## PBXIP1 (Pre-B-cell leukemia transcription factor-interacting protein 1) in Bos taurus

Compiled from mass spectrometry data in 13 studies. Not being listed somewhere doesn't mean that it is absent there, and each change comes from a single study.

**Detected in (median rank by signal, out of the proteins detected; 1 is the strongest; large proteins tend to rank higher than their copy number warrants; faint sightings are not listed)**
• testis; #210 of 4400 (1 study)
• anterior pituitary; #360 of 3800 (1 study)
• arcuate nucleus; #500 of 4300 (1 study)
• cumulus cells; #810 of 2100 (1 study)
• skeletal muscle; #610 of 940 (1 study)
• milk somatic cells; #880 of 1500 (1 study)
• kidney; #1700 of 5200 (1 study)
• granulosa cells; #1800 of 4100 (1 study)
• rumen epithelium; #1800 of 3000 (1 study)
• myoblasts; #2500 of 4800 (1 study)

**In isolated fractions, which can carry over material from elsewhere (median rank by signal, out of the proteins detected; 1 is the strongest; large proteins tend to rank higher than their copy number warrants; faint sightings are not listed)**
• rod outer segments, membranes; #350 of 2900 (1 study)

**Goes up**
• corpus luteum of German Fleckvieh dairy cows | estrous cycle day 8-12 vs day 5-7 | 3.2-fold (n=8)
• primary bovine myoblast lines derived from skeletal muscle and expanded in culture | conventional differentiation medium vs undifferentiated myoblasts in myoblast medium | 2.4-fold (n=2)

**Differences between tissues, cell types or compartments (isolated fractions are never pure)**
• Bos taurus decellularized extracellular matrix | ovarian cortex vs ovarian medulla | 1.8-fold lower (n=10)